Title: PLPZETA2 (Phospholipase D zeta 2), Arabidopsis thaliana [Q9M9W8]

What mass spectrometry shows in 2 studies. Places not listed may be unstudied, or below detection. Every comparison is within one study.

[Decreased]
* Arabidopsis thaliana suspension cell cultures; phosphite vs phosphate-starved: 3.7-fold (n=4)
* roots of Arabidopsis thaliana seedlings; 48 h phosphate resupply vs continued phosphate starvation: 6.5-fold (n=4)
* shoots of Arabidopsis thaliana seedlings; 48 h phosphate resupply vs continued phosphate starvation: 4.7-fold (n=4)

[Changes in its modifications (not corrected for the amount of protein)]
* S629 phosphorylation (Q9M9W8): Arabidopsis thaliana suspension cell cultures; phosphate vs phosphate-starved: 3.5-fold lower (n=4)
* S632 phosphorylation (Q9M9W8): Arabidopsis thaliana suspension cell cultures; phosphate vs phosphite: 5.9-fold lower (n=3)
* S634 phosphorylation (Q9M9W8): Arabidopsis thaliana suspension cell cultures; phosphate vs phosphate-starved: 5.5-fold lower (n=4)
* S634 phosphorylation (Q9M9W8): Arabidopsis thaliana suspension cell cultures; phosphite vs phosphate-starved: 15-fold lower (n=3)